# TCDM_00499 – Fibrillarin in Trypanosoma cruzi

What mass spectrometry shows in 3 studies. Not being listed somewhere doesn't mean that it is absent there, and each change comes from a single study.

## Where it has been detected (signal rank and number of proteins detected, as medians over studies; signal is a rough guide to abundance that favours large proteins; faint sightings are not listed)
* cultured cells (Trypanosoma cruzi with Rattus norvegicus); no. 500 of 3100 (1 study)
* cultured cells; no. 520 of 3200 (3 studies, 410 to 530)
* cultured cells; no. 640 of 1900 (1 study)

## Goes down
* Trypanosoma cruzi Sylvio X10 metacyclic trypomastigotes purified from culture vs Trypanosoma cruzi Sylvio X10 epimastigotes from axenic culture | metacyclic trypomastigotes vs epimastigotes | 1.4-fold (n=4)